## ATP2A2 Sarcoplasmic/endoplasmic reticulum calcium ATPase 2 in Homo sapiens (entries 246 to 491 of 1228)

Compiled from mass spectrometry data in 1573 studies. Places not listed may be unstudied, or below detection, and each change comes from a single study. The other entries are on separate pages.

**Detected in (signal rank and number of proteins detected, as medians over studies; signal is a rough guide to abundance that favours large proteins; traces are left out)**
HFF cells infected with parasites (Toxoplasma gondii with Homo sapiens)	#260 of 4000 (1 study)
Merkel cell carcinoma xenograft tumor (Homo sapiens with Mus musculus)	#430 of 11000 (1 study)
glioblastoma stem cells	#230 of 2900 (2 studies, 130 to 330)
1411H cells	#190 of 2100 (1 study)
SKOV3-IP1 cells	#330 of 6300 (1 study)
fibroblasts (Homo sapiens with human cytomegalovirus)	#340 of 6600 (1 study)
pancreatic tumor epithelium	#240 of 3200 (1 study)
platelets	#240 of 3100 (7 studies, 190 to 350)
A375 cells	#330 of 5800 (15 studies, middle half 230 to 660)
Ishikawa cells	#320 of 5400 (2 studies, 170 to 470)
HFFF-TERT fibroblasts (Homo sapiens with human cytomegalovirus)	#340 of 5800 (1 study)
metastatic tumor	#200 of 2100 (1 study)
skin fibroblasts	#280 of 3900 (8 studies, middle half 260 to 410)
hCMEC/D3 cells	#330 of 5500 (2 studies, 320 to 340)
MDA-MB-468 cells	#350 of 6200 (4 studies, 240 to 450)
kidney tubulointerstitium	#370 of 6800 (1 study)
ileum	#270 of 3500 (1 study)
bone marrow mesenchymal stem cells	#280 of 4000 (3 studies, 230 to 1200)
H226 cells	#250 of 3100 (1 study)
HCT116 cells	#340 of 5400 (31 studies, middle half 310 to 390)
SW1990 cells	#380 of 7000 (1 study)
KM12C cells	#380 of 6800 (1 study)
hTERT-BJ-5ta fibroblasts	#220 of 2300 (1 study)
ME-1 cells	#350 of 5800 (1 study)
WaGa cells (Homo sapiens with Merkel cell polyomavirus)	#300 of 4200 (1 study)
SET-2 cells	#350 of 5900 (1 study)
intestinal organoid monolayers (Homo sapiens with microbial community)	#370 of 6300 (1 study)
internal thoracic artery endothelial cells	#250 of 3000 (1 study)
Kasumi-1 cells	#330 of 5200 (2 studies, 320 to 350)
PNT1A cells	#340 of 5300 (1 study)
pericytes	#370 of 6500 (1 study)
RD cells	#410 of 7700 (2 studies, 140 to 680)
Burkitt lymphoma tumor	#320 of 4900 (1 study)
HK-2 cells (Homo sapiens with Severe acute respiratory syndrome coronavirus 2)	#310 of 4300 (1 study)
decidua	#200 of 1900 (1 study)
OV231 cells	#400 of 7200 (1 study)
BJ-5ta cells	#380 of 6400 (1 study)
BT40 cells	#320 of 4600 (1 study)
H4 cells	#340 of 5100 (1 study)
HUVEC-CS cells	#360 of 5900 (1 study)
Ewing sarcoma cells	#400 of 7300 (1 study)
IMR-90 cells	#410 of 7500 (1 study)
NCI-H23 cells	#350 of 5400 (2 studies, 110 to 590)
iPSC-derived macrophages	#320 of 4500 (4 studies, 240 to 900)
HFE cells	#200 of 1700 (1 study)
hTERT RPE-1 cells	#400 of 7100 (3 studies, 110 to 670)
AC16 cells	#380 of 6500 (2 studies, 320 to 450)
HAP1 cells	#400 of 7100 (11 studies, middle half 260 to 650)
UT-7 cells	#370 of 5900 (1 study)
prostate cancer cells	#320 of 4500 (4 studies, 44 to 1000)
MFM223 and MDA-MB-231 cells	#400 of 6900 (1 study)
dermal fibroblasts	#340 of 5000 (9 studies, middle half 260 to 480)
SW1710 cells	#240 of 2500 (1 study)
NT2-D1 cells	#340 of 4800 (1 study)
peripheral blood AML blasts	#360 of 5500 (1 study)
iPSC-derived retinal pigment epithelium	#420 of 7600 (1 study)
induced neurons	#370 of 5900 (5 studies, 280 to 1000)
SNU-423 cells	#400 of 6600 (1 study)
SCaBER cells	#360 of 5400 (1 study)
occipital cortex	#300 of 3800 (1 study)
NCI-H1650 cells	#280 of 3300 (1 study)
Mast97 cells	#460 of 8700 (1 study)
bone marrow plasma cells	#350 of 4900 (2 studies, 140 to 550)
prostate tumor xenograft	#190 of 1500 (1 study)
Huh7 xenograft tumor (Homo sapiens with Mus musculus)	#330 of 4400 (1 study)
HEL cells	#370 of 5500 (1 study)
Caco-2 cells	#330 of 4500 (7 studies, 240 to 2000)
MOLT-4 cells	#370 of 5600 (2 studies, 270 to 470)
RPMI-8226 cells	#350 of 4900 (3 studies, 170 to 930)
NCI-H838 cells	#280 of 3100 (1 study)
KCNR cells	#470 of 8700 (1 study)
AGS cells	#360 of 5300 (3 studies, 340 to 650)
nasal mucosa	#250 of 2400 (2 studies, 93 to 400)
lung tumor	#350 of 4700 (5 studies, 110 to 630)
CHP-212 cells	#220 of 1900 (1 study)
Huh1 cells	#390 of 5900 (2 studies, 92 to 680)
HEK293 cells	#370 of 5500 (52 studies, middle half 290 to 650)
testis	#320 of 3900 (2 studies, 82 to 550)
ReN-derived astrocytes	#240 of 2300 (1 study)
SUIT-2.028 cells	#210 of 1700 (1 study)
H1944 cells	#260 of 2700 (1 study)
epithelium overlying fibroblastic foci	#260 of 2500 (1 study)
gingival fibroblasts (Homo sapiens with Human alphaherpesvirus 1)	#370 of 5200 (1 study)
monocyte-derived macrophages	#320 of 3900 (10 studies, middle half 190 to 370)
pancreatic ductal adenocarcinoma cells	#200 of 1400 (1 study)
embryonic stem cells	#430 of 7100 (6 studies, 220 to 1800)
pancreatic tumor	#450 of 7600 (3 studies, 260 to 730)
SH-SY5Y cells	#440 of 7300 (14 studies, middle half 280 to 530)
fibroblasts (Homo sapiens with Human betaherpesvirus 5)	#430 of 6900 (1 study)
MAST109 cells	#490 of 8700 (1 study)
iPSC-derived endothelial cells	#430 of 6700 (1 study)
OE33 cells	#360 of 4600 (2 studies, 190 to 520)
Huh-7 Lunet cells	#270 of 2700 (1 study)
foreskin fibroblasts	#290 of 3000 (3 studies, 170 to 970)
PLB-985 cells	#410 of 5900 (1 study)
HepAD38 cells	#350 of 4400 (1 study)
UM-UC-3 cells	#340 of 4100 (2 studies, 340 to 350)
PeTa cells	#320 of 3700 (1 study)
iPS cells	#310 of 3400 (5 studies, 240 to 760)
medulloblastoma	#470 of 7700 (2 studies, 440 to 500)
colorectal tumor	#340 of 4000 (5 studies, 280 to 680)
SCC61 cells	#310 of 3300 (1 study)
temporal lobe	#330 of 3800 (1 study)
colon mucosa	#330 of 3700 (4 studies, 240 to 510)
endothelial cells	#280 of 2700 (2 studies, 180 to 380)
SIG-M5 cells	#410 of 5800 (1 study)
telencephalic organoids	#420 of 5900 (1 study)
3D bone model	#320 of 3300 (1 study)
CD8+ CAR-T cells	#450 of 6400 (1 study)
MDA-MB-231 cells	#360 of 4200 (39 studies, middle half 220 to 460)
hippocampus	#360 of 4100 (4 studies, 170 to 620)
pancreas	#380 of 4500 (5 studies, 300 to 1100)
keratinocytes	#350 of 4000 (5 studies, 220 to 580)
MKN cells	#260 of 2200 (1 study)
A549-ACE2 cells (Homo sapiens with Severe acute respiratory syndrome coronavirus 2)	#430 of 5700 (3 studies, 170 to 590)
brain	#390 of 4700 (5 studies, 290 to 530)
A549-ACE2 cells	#430 of 5700 (3 studies, 130 to 570)
SCC-25 cells	#320 of 3300 (1 study)
MDA-MB-231-LM2 cells	#430 of 5600 (1 study)
medulloblastoma tumor	#520 of 8300 (1 study)
CHME3 cells	#350 of 3800 (1 study)
pancreatic islets	#390 of 4700 (3 studies, 290 to 1000)
LS174T cells	#400 of 4700 (2 studies, 360 to 440)
CHLA-266 cells	#300 of 2700 (1 study)
thoracic aorta	#480 of 6800 (1 study)
SK-N-BE(2) cells	#470 of 6600 (2 studies, 250 to 680)
pancreatic β-like cell spheroids	#280 of 2400 (1 study)
SUM159PT cells	#430 of 5600 (6 studies, 180 to 900)
JHOC-5 cells	#480 of 6900 (2 studies, 420 to 550)
NCI-H660 cells	#570 of 9500 (1 study)
MUTZ-3 cells	#380 of 4200 (1 study)
parietal cortex	#360 of 3700 (1 study)
coronary artery smooth muscle cells	#360 of 3600 (2 studies, 290 to 420)
BJ fibroblasts	#300 of 2500 (1 study)
pancreatic stellate cells	#390 of 4200 (1 study)
MCF10A cells	#400 of 4500 (10 studies, middle half 350 to 510)
pericytes (Homo sapiens with Severe acute respiratory syndrome coronavirus 2)	#480 of 6500 (1 study)
NIH:OVCAR-3 cells	#420 of 4900 (1 study)
induced pluripotent stem cells	#500 of 7000 (20 studies, middle half 340 to 620)
MCF7 cells	#380 of 4100 (36 studies, middle half 240 to 770)
Huh7 cells (Homo sapiens with Dengue virus)	#260 of 1800 (1 study)
Mono-Mac-6 cells	#470 of 6000 (1 study)
lentoid bodies	#560 of 8700 (1 study)
T47D cells	#400 of 4300 (8 studies, middle half 300 to 460)
neuroblastoma cells	#310 of 2700 (2 studies, 170 to 460)
brain microvascular endothelial cells	#420 of 4900 (5 studies, 330 to 520)
iPSC-derived podocytes	#350 of 3400 (1 study)
MNT-1 cells	#460 of 5800 (2 studies, 390 to 530)
AC16 cells (Homo sapiens with Severe acute respiratory syndrome coronavirus 2)	#400 of 4400 (1 study)
ARPE-19 cells	#500 of 6600 (2 studies, 150 to 850)
hepatic progenitor cells	#360 of 3400 (1 study)
NBL-S cells	#380 of 3900 (1 study)
KG-1 cells	#480 of 6000 (1 study)
143B cells	#410 of 4500 (1 study)
pericytes (Homo sapiens with Human immunodeficiency virus 1 with Severe acute respiratory syndrome coronavirus 2)	#500 of 6500 (1 study)
SW480 and SW620 cells	#380 of 3700 (1 study)
substantia nigra	#350 of 3200 (4 studies, 230 to 660)
H292 cells	#260 of 1700 (1 study)
Expi293F cells	#360 of 3400 (1 study)
SD-1 cells	#470 of 5700 (1 study)
HMC3 cells	#570 of 8200 (1 study)
distal colon	#250 of 1600 (1 study)
HepG2 cells	#480 of 5800 (21 studies, middle half 350 to 610)
RS4;11 cells	#480 of 5800 (1 study)
trophoblast stem cells	#460 of 5200 (2 studies, 340 to 570)
glioblastoma cells	#380 of 3600 (7 studies, 170 to 770)
THP-1 macrophages	#440 of 4800 (10 studies, middle half 290 to 550)
CD4+ CAR-T cells	#450 of 5100 (1 study)
HD-MB03 cells	#420 of 4300 (2 studies, 300 to 540)
RD cells (Homo sapiens with Enterovirus A71)	#320 of 2600 (1 study)
SeAx cells	#380 of 3500 (1 study)
intracellular in epithelial cells (Pseudomonas aeruginosa with Homo sapiens)	#420 of 4200 (1 study)
22Rv1 cells	#460 of 5100 (9 studies, middle half 410 to 670)
DU145 cells	#500 of 6200 (2 studies, 480 to 530)
patient-derived tumoroids	#520 of 6600 (1 study)
SW480 cells	#520 of 6700 (8 studies, middle half 390 to 620)
temporal artery	#420 of 4200 (1 study)
T24 cells	#490 of 5700 (3 studies, 120 to 690)
exocrine pancreas parenchyma	#320 of 2500 (1 study)
HPAC cells	#420 of 4300 (2 studies, 330 to 510)
naive pluripotent stem cells	#420 of 4300 (1 study)
placental villi	#370 of 3200 (1 study)
colon goblet cells	#530 of 6800 (1 study)
colorectal cancer organoids	#440 of 4600 (4 studies, 140 to 590)
cardiac endothelial cells	#590 of 8400 (1 study)
OVCAR-3 cells	#550 of 7300 (3 studies, 270 to 960)
ocular surface	#260 of 1600 (1 study)
ileal surface epithelium	#210 of 1100 (1 study)
iPSC-derived myoblasts	#490 of 5700 (1 study)
cancer cell lines	#550 of 6900 (2 studies, 210 to 880)
HEL92.1.7 cells	#500 of 5800 (1 study)
adrenal gland	#520 of 6300 (3 studies, 500 to 1000)
glioblastoma tumor	#370 of 3100 (1 study)
hepatocyte-like cells	#380 of 3300 (1 study)
CD34+ hematopoietic stem/progenitor cells	#550 of 7000 (1 study)
iPSC-derived midbrain progenitor cells	#540 of 6700 (1 study)
limbal epithelial stem cells	#420 of 4100 (1 study)
SK-N-SH cells (Homo sapiens with West Nile virus)	#380 of 3200 (1 study)
HEK293 Flp-In cells	#610 of 8400 (1 study)
JSQ-3 cells	#380 of 3300 (1 study)
oral squamous cell carcinoma tissue	#270 of 1700 (1 study)
patient-derived glioblastoma cells	#430 of 4100 (1 study)
MIA PaCa-2 cells	#480 of 5200 (12 studies, middle half 440 to 670)
2102Ep cells	#380 of 3200 (1 study)
blood outgrowth endothelial cells	#610 of 8300 (1 study)
LUHMES cells	#460 of 4700 (2 studies, 230 to 700)
SK-MEL-2 cells	#550 of 6600 (1 study)
pluripotent stem cells	#510 of 5600 (1 study)
Capan-2 cells	#410 of 3700 (2 studies, 230 to 590)
exocrine pancreas	#520 of 5800 (2 studies, 370 to 660)
liver endothelial cells	#620 of 8400 (1 study)
proximal colon	#270 of 1600 (1 study)
ERα-CALUX cells	#470 of 4700 (1 study)
LNCaP cells	#480 of 5000 (8 studies, middle half 180 to 650)
SUIT-2 cells	#340 of 2500 (1 study)
kidney cortex	#460 of 4600 (2 studies, 360 to 570)
A431 cells	#530 of 6200 (4 studies, 390 to 650)
intrahepatic cholangiocarcinoma cell lines	#350 of 2700 (1 study)
myoblasts (Homo sapiens with Zika virus)	#390 of 3300 (1 study)
PL-21 cells	#520 of 5700 (1 study)
HT-29 cells	#580 of 7100 (6 studies, 150 to 980)
SK-N-SH cells (Homo sapiens with Japanese encephalitis virus)	#390 of 3200 (1 study)
iPSC-derived cortical neurons	#510 of 5500 (2 studies, 200 to 820)
DLD-1 cells	#450 of 4200 (8 studies, middle half 370 to 530)
THP-1 cells (Homo sapiens with Mycobacterium marinum)	#380 of 3100 (1 study)
LPS141 cells	#560 of 6600 (1 study)
peripheral blood leukemia cells	#520 of 5600 (3 studies, 320 to 550)
gingival epithelial cells	#230 of 1100 (1 study)
KM12 cells	#510 of 5500 (2 studies, 260 to 770)
OE19 cells	#400 of 3200 (1 study)
pancreatic duct-like organoids	#500 of 5200 (2 studies, 280 to 710)
MM6 cells	#540 of 5900 (1 study)
iPSC-derived astrocytes	#580 of 6800 (4 studies, 140 to 990)
neural progenitor cells	#570 of 6500 (4 studies, 460 to 680)
fibroblastic foci	#310 of 2000 (2 studies, 210 to 420)
jejunal enteroids	#580 of 6700 (1 study)
terminal ileum	#280 of 1500 (1 study)
placental villi (Homo sapiens with Zika virus)	#400 of 3200 (1 study)
skin organoid epidermis	#600 of 7100 (1 study)
transplanted colon organoids	#490 of 4700 (1 study)
neural stem cell spheroids	#370 of 2600 (1 study)
olfactory neuroepithelial cells	#380 of 2900 (1 study)
OCI-AML5 cells	#550 of 5900 (1 study)
white matter	#360 of 2600 (5 studies, 110 to 960)
aortic endothelial cells	#560 of 6100 (2 studies, 390 to 720)
giant cell tumor of bone cells	#600 of 7000 (1 study)